**ompH (Putative outer membrane efflux protein) in Pseudomonas aeruginosa**

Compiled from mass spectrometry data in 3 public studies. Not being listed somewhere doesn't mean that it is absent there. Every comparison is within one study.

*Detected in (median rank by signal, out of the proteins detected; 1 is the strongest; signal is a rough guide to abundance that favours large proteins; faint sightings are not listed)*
• pellicle biofilm; #220 of 1800 (1 study)

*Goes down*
• SsoPox W263I lactonase vs inactive SsoPox 5A8, in Pseudomonas aeruginosa PA14 cultures: 2.2× (n=4)
• SsoPox W263I plus GcL lactonases vs inactive SsoPox 5A8, in Pseudomonas aeruginosa PA14 cultures: 1.9× (n=4)

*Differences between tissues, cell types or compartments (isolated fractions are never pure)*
• polyphosphate granule-enriched pellet vs whole cell lysate, in Pseudomonas aeruginosa UCBPP-PA14 cells grown in minimal medium: 31× lower (n=2)